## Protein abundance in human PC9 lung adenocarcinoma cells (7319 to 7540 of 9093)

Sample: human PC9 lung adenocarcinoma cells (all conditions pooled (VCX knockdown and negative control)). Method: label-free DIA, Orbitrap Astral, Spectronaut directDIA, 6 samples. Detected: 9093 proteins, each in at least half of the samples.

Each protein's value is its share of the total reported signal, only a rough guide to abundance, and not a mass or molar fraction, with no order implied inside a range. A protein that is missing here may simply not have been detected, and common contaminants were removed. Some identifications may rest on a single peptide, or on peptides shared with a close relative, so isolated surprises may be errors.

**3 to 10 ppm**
10092619 (NF-kappa-B inhibitor alpha); 10835047 (epsilon-sarcoglycan isoform 2); 10835145 (interleukin-1 beta proprotein); 109150431 (E3 ubiquitin-protein ligase RNF31); 11321593 (insulin-like growth factor-binding protein 6 precursor); 115583683 (protein MMS22-like); 116089337 (ras GTPase-activating-like protein IQGAP2); 11641247 (Golgi-associated plant pathogenesis-related protein 1); 117938316 (E3 ubiquitin-protein ligase TRIM22 isoform 1); 119220554 (serine palmitoyltransferase 3); 119703755 (laminin subunit beta-2 precursor); 122937229 (zinc finger protein 629); 126012571 (basement membrane-specific heparan sulfate proteoglycan core protein precursor); 126722969 (centromere protein T); 126723501 (zinc finger protein 277); 13129022 (centromere protein M isoform a); 13129120 (trafficking protein particle complex subunit 6A isoform 1); 13435129 (probable cation-transporting ATPase 13A2 isoform 1); 13569919 (complement C1q tumor necrosis factor-related protein 3 isoform a precursor); 13899219 (gamma-aminobutyric acid receptor-associated protein-like 1); 14028875 (UDP-glucuronic acid/UDP-N-acetylgalactosamine transporter).
14149669 (TGF-beta-activated kinase 1 and MAP3K7-binding protein 2); 14149904 (anthrax toxin receptor 1 isoform 1 precursor); 14165274 (protein Hook homolog 3); 144953907 (major facilitator superfamily domain-containing protein 6); 148229144 (small proline-rich protein 3); 148539600 (inactive ubiquitin carboxyl-terminal hydrolase 53); 148596996 (CUE domain-containing protein 2); 148727255 (microtubule-associated serine/threonine-protein kinase 4 isoform a); 14916437 (solute carrier family 45 member 3); 149944548 (neurobeachin-like protein 2); 151101367 (COMM domain-containing protein 7 isoform 2); 151301171 (transcription initiation factor TFIID subunit 3); 153252201 (zinc transporter ZIP6 isoform 1 precursor); 153791276 (glucoside xylosyltransferase 1 isoform 2); 153791298 (WD repeat domain-containing protein 83); 153791384 (60S ribosomal protein L22-like 1); 154426300 (KAT8 regulatory NSL complex subunit 2); 154689719 (protein sel-1 homolog 3); 154689858 (SET and MYND domain-containing protein 5); 15553097 (histidine protein methyltransferase 1 homolog); 156105679 (presenilin-2 isoform 1).
156105701 (sentrin-specific protease 6 isoform 1); 156119595 (sterile alpha motif domain-containing protein 12 isoform b); 156119621 (DNA-binding protein inhibitor ID-3); 157388929 (epsin-3); 161169013 (neuron navigator 2 isoform 1); 16306530 (cadherin-10 preproprotein); 164663775 (methionyl-tRNA formyltransferase, mitochondrial); 166295188 (DEP domain-containing protein 1A isoform a); 166795303 (peptide chain release factor 1-like, mitochondrial isoform a); 16751921 (dermcidin preproprotein); 170014696 (transcription factor 7-like 2 isoform 2); 170932526 (nuclear receptor coactivator 7 isoform 2); 17505193 (protein Wnt-7b precursor); 187608809 (transmembrane protein 131-like isoform 2 precursor); 189027090 (cytoplasmic polyadenylation element-binding protein 4); 189083742 (neutrophil cytosol factor 2 isoform 1); 189571669 (sprouty-related, EVH1 domain-containing protein 2 isoform a); 190358512 (transmembrane protein 184C); 19387844 (muscleblind-like protein 3 isoform 1); 19923229 (serine/threonine-protein phosphatase 2A regulatory subunit B'' subunit alpha isoform 1); 19923590 (transmembrane protein C5orf28).
20302155 (hyaluronan synthase 3 isoform b); 208022661 (nck-associated protein 5-like); 209447073 (synaptotagmin-1); 209862907 (periostin isoform 1 precursor); 21314714 (HSPB1-associated protein 1); 21361519 (adiponectin receptor protein 1); 21361639 (tripartite motif-containing protein 44); 21361910 (probable palmitoyltransferase ZDHHC12); 21361912 (dnaJ homolog subfamily C member 1 precursor); 21362070 (uncharacterized protein C7orf26); 215272376 (thioredoxin-like protein 4B); 21536286 (creatine kinase B-type); 21704281 (junctophilin-2 isoform 1); 217416366 (major facilitator superfamily domain-containing protein 9); 218505835 (membrane-associated guanylate kinase, WW and PDZ domain-containing protein 3 isoform 1); 219275578 (homeobox protein SIX2); 219283152 (apoptosis inhibitor 5 isoform a); 219521831 (amphoterin-induced protein 2 precursor); 219521928 (DIS3-like exonuclease 1 isoform 1); 22094135 (histone-lysine N-methyltransferase, H3 lysine-79 specific); 221307566 (C-myc promoter-binding protein isoform 2).
224177563 (post-GPI attachment to proteins factor 2 isoform 2); 224282153 (protein angel homolog 1 precursor); 224451107 (alpha-ketoglutarate-dependent dioxygenase alkB homolog 2 isoform 1); 224589129 (importin subunit alpha-8); 225735557 (nuclear factor erythroid 2-related factor 3); 226442729 (kelch-like protein 15); 22749079 (COMM domain-containing protein 1); 229331967 (serine/threonine-protein kinase RIO2 isoform 1); 23065557 (glutathione S-transferase Mu 4 isoform 2); 23308501 (uncharacterized protein C16orf55 isoform b); 23503259 (tRNA pseudouridine synthase-like 1); 239735582 (TRAF2 and NCK-interacting protein kinase isoform 3); 24041026 (neuropilin and tolloid-like protein 2 isoform 1 precursor); 24307999 (glycerol-3-phosphate dehydrogenase 1-like protein); 24371241 (probable palmitoyltransferase ZDHHC14 isoform 1); 254540128 (zinc finger protein 580); 256017247 (phospholipase DDHD2 isoform 1); 260763969 (crossover junction endonuclease EME1 isoform 1); 264681554 (Friend leukemia integration 1 transcription factor isoform 2); 270132569 (tetraspanin-9); 27436969 (voltage-gated potassium channel subunit beta-2 isoform 2).
27437019 (calcium/calmodulin-dependent protein kinase kinase 2 isoform 4); 27777636 (transcription factor E2-alpha isoform E12); 28372509 (coiled-coil domain-containing protein 50 short isoform); 28875786 (FCH and double SH3 domains protein 1); 289547536 (Fanconi anemia-associated protein of 100 kDa isoform b); 296317244 (extended synaptotagmin-1 isoform 1); 29788751 (diacylglycerol kinase eta isoform 2); 29893564 (microspherule protein 1 isoform 1); 302058305 (putative Ras-related protein Rab-42 isoform 1); 312222779 (NAD kinase isoform 1); 31317259 (tafazzin isoform 2); 31377566 (E3 ubiquitin-protein ligase RNF168); 31542309 (chondroitin sulfate synthase 1 precursor); 31543535 (R3H domain-containing protein 1); 31581524 (protein cordon-bleu); 325910869 (BAG family molecular chaperone regulator 4 isoform 2); 331028525 (RING finger protein unkempt homolog); 33147080 (AMSH-like protease); 334085242 (cyclin-dependent kinase inhibitor 1); 335353804 (protein SZT2); 34147384 (mth938 domain-containing protein).
34577114 (ERC protein 2); 354459392 (rho guanine nucleotide exchange factor 26 isoform 1); 359806940 (AP-4 complex subunit beta-1 isoform 1); 38016943 (calcium release-activated calcium channel protein 1); 38093659 (stimulator of interferon genes protein); 38202211 (N-acetylglucosamine-1-phosphotransferase subunits alpha/beta precursor); 38327533 (insulin-induced gene 2 protein); 38505156 (transcription elongation factor A protein 2 isoform b); 38569405 (arylsulfatase B isoform 1 precursor); 386781486 (sodium/hydrogen exchanger 8 isoform 1); 38679888 (ras-related protein Rab-6A isoform b); 392050749 (intraflagellar transport protein 20 homolog isoform 1); 40018644 (G patch domain-containing protein 2-like isoform 2); 40068063 (TBC1 domain family member 22B); 40254997 (protein FAM83A isoform a); 40255182 (BTB/POZ domain-containing protein KCTD20); 40288290 (chloride intracellular channel protein 3); 404312696 (endoribonuclease Dicer isoform 1); 40806223 (zinc finger protein 64 isoform a); 41393559 (kinesin-like protein KIF1B isoform alpha); 42476193 (store-operated calcium entry-associated regulatory factor precursor).
42558258 (F-box only protein 33); 42714596 (zinc finger protein 22); 4501897 (activin receptor type-2A isoform 1 precursor); 4503069 (mitogen-activated protein kinase 14 isoform 1); 4503313 (diacylglycerol kinase epsilon); 4503647 (coagulation factor VIII isoform a precursor); 4504097 (G-protein coupled receptor 39); 4504237 (semaphorin-7A isoform 1 preproprotein); 4504805 (Golgin-45); 4505715 (peroxisome biogenesis factor 10 isoform 2); 4506775 (membrane-bound transcription factor site-1 protease preproprotein); 4507531 (toll-like receptor 3 precursor); 45446740 (ATP-binding cassette sub-family A member 2 isoform a); 47078267 (caspase-10 isoform 3 preproprotein); 4757878 (mitotic checkpoint serine/threonine-protein kinase BUB1); 4758226 (transcription factor E2F2); 4758666 (serine/threonine-protein kinase LATS1 isoform 1); 4758920 (phosphatidylinositol N-acetylglucosaminyltransferase subunit H); 4758980 (securin); 4759336 (Fanconi anemia group G protein); 47607492 (plectin isoform 1c).
47778931 (mothers against decapentaplegic homolog 5); 4826958 (ATP-binding cassette sub-family D member 4); 49619231 (glycerol-3-phosphate transporter); 5031865 (lipoma HMGIC fusion partner precursor); 5032177 (Krueppel-like factor 10 isoform a); 50345875 (arginyl-tRNA--protein transferase 1 isoform 2); 50345877 (arginyl-tRNA--protein transferase 1 isoform 1); 50659082 (histone-lysine N-methyltransferase SUV420H1 isoform 1); 507834146 (ADP-ribosylation factor-like protein 6); 50843837 (rho guanine nucleotide exchange factor 40 isoform 1); 50897850 (actin filament-associated protein 1-like 2 isoform 1); 53832014 (rab proteins geranylgeranyltransferase component A 2); 5453621 (CMP-sialic acid transporter isoform a); 5453948 (protein phosphatase 1 regulatory subunit 3D); 5454002 (2'-deoxynucleoside 5'-phosphate N-hydrolase 1 isoform 1); 54607139 (vacuolar protein sorting-associated protein 13D isoform 1); 55749544 (SH3 and PX domain-containing protein 2A); 55769541 (neuroblast differentiation-associated protein AHNAK isoform 2); 55953117 (ribosomal protein S6 kinase beta-2); 55956902 (mitogen-activated protein kinase kinase kinase 4 isoform b); 56682949 (spindlin-2B).
56711324 (HAUS augmin-like complex subunit 3); 5802998 (cdc42 effector protein 2); 6005764 (gamma-aminobutyric acid receptor-associated protein); 62177112 (katanin p60 ATPase-containing subunit A-like 1); 66773040 (presqualene diphosphate phosphatase); 66880553 (Fanconi anemia group A protein isoform a); 66933014 (3-hydroxybutyrate dehydrogenase type 2); 67003578 (protein lin-52 homolog); 6754472 (kinesin-like protein KIF23 isoform 2); 68160945 (lathosterol oxidase); 68161504 (wiskott-Aldrich syndrome protein family member 1); 68299759 (ecotropic viral integration site 5 protein homolog); 70906437 (fibrinogen gamma chain isoform gamma-A precursor); 73765544 (phosphatidylinositol 3,4,5-trisphosphate 3-phosphatase and dual-specificity protein phosphatase PTEN); 75677325 (kinase suppressor of Ras 1); 75677357 (PHD finger protein 12 isoform 1); 7656940 (SUN domain-containing ossification factor isoform 1 precursor); 7706039 (E3 ubiquitin-protein ligase RNF181); 83582815 (cornifin-B); 84872173 (zinc finger protein 131); 87196339 (collagen alpha-1(VI) chain precursor).
88759348 (RING finger protein 219); 8923019 (alpha-ketoglutarate-dependent dioxygenase alkB homolog 4); 8923657 (probable UDP-sugar transporter protein SLC35A5); 89242152 (snRNA-activating protein complex subunit 3); 92859678 (snRNA-activating protein complex subunit 4); 93204871 (netrin-4 precursor); 9506543 (motile sperm domain-containing protein 1); 95147342 (chromodomain-helicase-DNA-binding protein 9); 9558755 (dnaJ homolog subfamily B member 9 precursor); 96975135 (ras-related protein Rab-24); 9910596 (tuftelin isoform 1); 9945318 (max-binding protein MNT).